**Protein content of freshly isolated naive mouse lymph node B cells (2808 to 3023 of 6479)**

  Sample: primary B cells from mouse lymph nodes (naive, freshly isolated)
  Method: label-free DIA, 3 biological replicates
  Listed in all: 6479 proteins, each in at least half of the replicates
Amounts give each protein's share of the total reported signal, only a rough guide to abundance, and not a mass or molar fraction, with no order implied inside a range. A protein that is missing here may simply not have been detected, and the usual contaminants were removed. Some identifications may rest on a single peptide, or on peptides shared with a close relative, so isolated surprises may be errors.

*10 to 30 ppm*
  Abhd17b Alpha/beta hydrolase domain-containing protein 17B
  Acot13 Acyl-coenzyme A thioesterase 13
  Aida Axin interactor, dorsalization-associated protein
  Akap12 A-kinase anchor protein 12
  Akap8l A-kinase anchor protein 8-like
  Aldh6a1 Methylmalonate-semialdehyde/malonate-semialdehyde dehydrogenase [acylating], mitochondrial
  Alg2 Alpha-1,3/1,6-mannosyltransferase ALG2
  Angel2 Protein angel homolog 2
  Ankle2 Ankyrin repeat and LEM domain-containing protein 2
  Armh3 Armadillo-like helical domain-containing protein 3
  Asap1 Arf-GAP with SH3 domain, ANK repeat and PH domain-containing protein 1
  Ate1 Arginyl-tRNA--protein transferase 1
  Atg7 Ubiquitin-like modifier-activating enzyme ATG7
  Atp2b1 Plasma membrane calcium-transporting ATPase 1
  Atp6v0a1 V-type proton ATPase 116 kDa subunit a 1
  Babam1 BRISC and BRCA1-A complex member 1
  Bach2 Transcription regulator protein BACH2
  Bcar3 Breast cancer anti-estrogen resistance protein 3 homolog
  Brd3 Bromodomain-containing protein 3
  Cactin Splicing factor Cactin
  Capn2 Calpain-2 catalytic subunit
  Casp3 Caspase-3
  Cblb E3 ubiquitin-protein ligase CBL-B
  Ccdc124 Coiled-coil domain-containing protein 124
  Ccdc9 Coiled-coil domain-containing protein 9
  Ccnk Cyclin-K
  Ccnt1 Cyclin-T1
  Ccz1 Vacuolar fusion protein CCZ1 homolog
  Cd2 T-cell surface antigen CD2
  Cdk5 Cyclin-dependent kinase 5
  Cdt1 DNA replication factor Cdt1
  Cebpz CCAAT/enhancer-binding protein zeta
  Cenpc Centromere protein C
  Cep120 Centrosomal protein of 120 kDa
  Cfap20 Cilia- and flagella-associated protein 20
  Chd1 Chromodomain-helicase-DNA-binding protein 1
  Chmp3 Charged multivesicular body protein 3
  Clec2d C-type lectin domain family 2 member D
  Clns1a Methylosome subunit pICln
  Cltb Clathrin light chain B
  Cnpy2 Protein canopy homolog 2
  Cog6 Conserved oligomeric Golgi complex subunit 6
  Comt Catechol O-methyltransferase
  Cops7a COP9 signalosome complex subunit 7a
  Cops8 COP9 signalosome complex subunit 8
  Cpsf4 Cleavage and polyadenylation specificity factor subunit 4
  Cxxc1 CXXC-type zinc finger protein 1
  Cyld Ubiquitin carboxyl-terminal hydrolase CYLD
  Dcaf7 DDB1- and CUL4-associated factor 7
  Dcp1a mRNA-decapping enzyme 1A
  Ddrgk1 DDRGK domain-containing protein 1
  Ddx31 ATP-dependent DNA helicase DDX31
  Dgka Diacylglycerol kinase alpha
  Dhx58 ATP-dependent RNA helicase DHX58
  Diablo Diablo IAP-binding mitochondrial protein
  Dis3l2 DIS3-like exonuclease 2
  Dnajc3 DnaJ homolog subfamily C member 3
  Dnttip1 Deoxynucleotidyltransferase terminal-interacting protein 1
  Dtymk Thymidylate kinase
  Eif1ax Eukaryotic translation initiation factor 1A, X-chromosomal
  Eif2b1 Translation initiation factor eIF2B subunit alpha
  Eif2b4 Translation initiation factor eIF2B subunit delta
  Elmo2 Engulfment and cell motility protein 2
  Elof1 Transcription elongation factor 1 homolog
  Endog Endonuclease G, mitochondrial
  Epsti1 Epithelial-stromal interaction protein 1
  Ero1a ERO1-like protein alpha
  Exoc4 Exocyst complex component 4
  Exoc5 Exocyst complex component 5
  F2 Prothrombin
  Fam136a Protein FAM136A
  Fgfr1op2 FGFR1 oncogene partner 2 homolog
  Fn1 Fibronectin
  Fnbp4 Formin-binding protein 4
  Fry Protein furry homolog
  Gclc Glutamate--cysteine ligase catalytic subunit
  Gm12250 Interferon-gamma-inducible GTPase 10
  Gmds GDP-mannose 4,6 dehydratase
  Gmpr2 GMP reductase 2
  Gnl1 Guanine nucleotide-binding protein-like 1
  Golga2 Golgin subfamily A member 2
  Golga5 Golgin subfamily A member 5
  Gsk3a Glycogen synthase kinase-3 alpha
  Guk1 Guanylate kinase
  Hat1 Histone acetyltransferase type B catalytic subunit
  Hdhd5 Haloacid dehalogenase-like hydrolase domain-containing 5
  Hs1bp3 HCLS1-binding protein 3
  Igf2r Cation-independent mannose-6-phosphate receptor
  Ikbkg NF-kappa-B essential modulator
  Isg15 Ubiquitin-like protein ISG15
  Itih3 Inter-alpha-trypsin inhibitor heavy chain H3
  Lamtor3 Ragulator complex protein LAMTOR3
  Lck Proto-oncogene tyrosine-protein kinase LCK
  Leo1 RNA polymerase-associated protein LEO1
  Lgmn Legumain
  Lman1 Protein ERGIC-53
  LRWD1 Leucine-rich repeat and WD repeat-containing protein 1
  Ltn1 E3 ubiquitin-protein ligase listerin
  Ly75 Lymphocyte antigen 75
  Lyar Cell growth-regulating nucleolar protein
  Madd MAP kinase-activating death domain protein
  Magt1 Dolichyl-diphosphooligosaccharide--protein glycosyltransferase subunit MAGT1
  Map4k4 Mitogen-activated protein kinase kinase kinase kinase 4
  Mau2 MAU2 chromatid cohesion factor homolog
  Med23 Mediator of RNA polymerase II transcription subunit 23
  Mepce 7SK snRNA methylphosphate capping enzyme
  Mesd LRP chaperone MESD
  Mlycd Malonyl-CoA decarboxylase, mitochondrial
  Mphosph10 U3 small nucleolar ribonucleoprotein protein MPP10
  Mrpl46 Large ribosomal subunit protein mL46
  Mrps31 Small ribosomal subunit protein mS31
  Myl12a Q6Myosin, light chain 12A, regulatory, non-sarcomeric
  Myo1d Unconventional myosin-Id
  Naa10 N-alpha-acetyltransferase 10
  Naga Alpha-N-acetylgalactosaminidase
  Naxd ATP-dependent (S)-NAD(P)H-hydrate dehydratase
  Ncdn Neurochondrin
  Ncor2 Nuclear receptor corepressor 2
  Ndufa11 NADH dehydrogenase [ubiquinone] 1 alpha subcomplex subunit 11
  Ndufb6 NADH dehydrogenase [ubiquinone] 1 beta subcomplex subunit 6
  Ndufs4 NADH dehydrogenase [ubiquinone] iron-sulfur protein 4, mitochondrial
  Nelfe Negative elongation factor E
  Nfatc2 Nuclear factor of activated T-cells, cytoplasmic 2
  Nfkbie NF-kappa-B inhibitor epsilon
  Ngdn Neuroguidin
  Nhlrc2 NHL repeat-containing protein 2
  Nipsnap1 Protein NipSnap homolog 1
  Noc2l Nucleolar complex protein 2 homolog
  Nol10 Nucleolar protein 10
  Nol9 Polynucleotide 5'-hydroxyl-kinase NOL9
  Nsd3 Histone-lysine N-methyltransferase NSD3
  Nudcd3 NudC domain-containing protein 3
  Oas3 2'-5'-oligoadenylate synthase 3
  Parg Poly(ADP-ribose) glycohydrolase
  Pfdn5 Prefoldin subunit 5
  Pfkfb3 A0A0A66-phosphofructo-2-kinase/fructose-2,6-biphosphatase 3
  Pi4k2a Phosphatidylinositol 4-kinase type 2-alpha
  Pigt GPI-anchor transamidase component PIGT
  Pikfyve 1-phosphatidylinositol 3-phosphate 5-kinase
  Pin1 Peptidyl-prolyl cis-trans isomerase NIMA-interacting 1
  Ppm1a Protein phosphatase 1A
  Ppp1r2 Protein phosphatase inhibitor 2
  Ppp2ca Serine/threonine-protein phosphatase 2A catalytic subunit alpha isoform
  Ppp2r5c Serine/threonine-protein phosphatase 2A 56 kDa regulatory subunit gamma isoform
  Prkdc DNA-dependent protein kinase catalytic subunit
  Psme4 Proteasome activator complex subunit 4
  Ptms Parathymosin
  Pts 6-pyruvoyl tetrahydrobiopterin synthase
  Rabgap1 Rab GTPase-activating protein 1
  Raf1 RAF proto-oncogene serine/threonine-protein kinase
  Rala Ras-related protein Ral-A
  Rapgef1 A0A5F8Rap guanine nucleotide exchange factor (GEF) 1
  Rasa2 Ras GTPase-activating protein 2
  Rbck1 RanBP-type and C3HC4-type zinc finger-containing protein 1
  Rbm19 Probable RNA-binding protein 19
  Rhot2 Mitochondrial Rho GTPase 2
  Rida 2-iminobutanoate/2-iminopropanoate deaminase
  Ring1 E3 ubiquitin-protein ligase RING1
  Rp2 Protein XRP2
  Rpap3 RNA polymerase II-associated protein 3
  Scrn2 Secernin-2
  Sdad1 Protein SDA1 homolog
  Sdf2l1 Stromal cell-derived factor 2-like protein 1
  Sec62 Translocation protein SEC62
  Selenot Thioredoxin reductase-like selenoprotein T
  Sfswap Splicing factor, suppressor of white-apricot homolog
  Sh3pxd2a SH3 and PX domain-containing protein 2A
  Shc1 SHC-transforming protein 1
  Slc12a6 Solute carrier family 12 member 6
  Smad2 Mothers against decapentaplegic homolog 2
  Snx8 Sorting nexin-8
  Sp1 Transcription factor Sp1
  Sqstm1 Sequestosome-1
  Srcap A0A087Snf2-related CREBBP activator protein
  Steep1 STING ER exit protein
  Stk11ip Serine/threonine-protein kinase 11-interacting protein
  Stx8 Syntaxin-8
  Taf5 Transcription initiation factor TFIID subunit 5
  Tapbpl Tapasin-related protein
  Tbcc Tubulin-specific chaperone C
  Tfeb Transcription factor EB
  Tfrc Transferrin receptor protein 1
  Thoc3 THO complex subunit 3
  Tle3 Transducin-like enhancer protein 3
  Traf2 TNF receptor-associated factor 2
  Trappc4 Trafficking protein particle complex subunit 4
  Trappc5 Trafficking protein particle complex subunit 5
  Trim21 E3 ubiquitin-protein ligase TRIM21
  Trmt1 tRNA (guanine(26)-N(2))-dimethyltransferase
  Trmt10c tRNA methyltransferase 10 homolog C
  Trmt1l tRNA (guanine(27)-N(2))-dimethyltransferase
  Trmt5 tRNA (guanine(37)-N(1))-methyltransferase
  Tut7 Terminal uridylyltransferase 7
  Txnrd2 Thioredoxin reductase 2, mitochondrial
  Ube2o (E3-independent) E2 ubiquitin-conjugating enzyme UBE2O
  Ube3c Ubiquitin-protein ligase E3C
  Ube4a Ubiquitin conjugation factor E4 A
  Ubqln4 Ubiquilin-4
  Uprt Uracil phosphoribosyltransferase homolog
  Urb2 E9Q7URB2 ribosome biogenesis 2 homolog (S. cerevisiae)
  Urod Uroporphyrinogen decarboxylase
  Usp8 Ubiquitin carboxyl-terminal hydrolase 8
  Utp3 Something about silencing protein 10
  Vma22 Vacuolar ATPase assembly protein VMA22
  Vps28 Vacuolar protein sorting-associated protein 28 homolog
  Vps41 Vacuolar protein sorting-associated protein 41 homolog
  Vps53 Vacuolar protein sorting-associated protein 53 homolog
  Washc1 WASH complex subunit 1
  Wdr4 tRNA (guanine-N(7)-)-methyltransferase non-catalytic subunit WDR4
  Wdr74 WD repeat-containing protein 74
  Wdr77 Methylosome protein WDR77
  Yrdc Threonylcarbamoyl-AMP synthase
  Zbp1 Z-DNA-binding protein 1
  Zc3h13 Zinc finger CCCH domain-containing protein 13
  Zfyve26 Zinc finger FYVE domain-containing protein 26
  Zmiz1 Zinc finger MIZ domain-containing protein 1